## TG 16:0_14:0_16:1

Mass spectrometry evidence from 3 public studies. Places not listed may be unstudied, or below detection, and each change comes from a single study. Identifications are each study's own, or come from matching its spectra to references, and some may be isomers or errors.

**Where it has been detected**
- dorsolateral prefrontal cortex (Homo sapiens)  1 study
- adipocyte spheroids (Homo sapiens)  1 study
- liver (Mus musculus)  1 study

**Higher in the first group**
- hepatocyte-specific Fitm2 knockout vs floxed control — liver of chow-fed mice — 2.2× (n=5)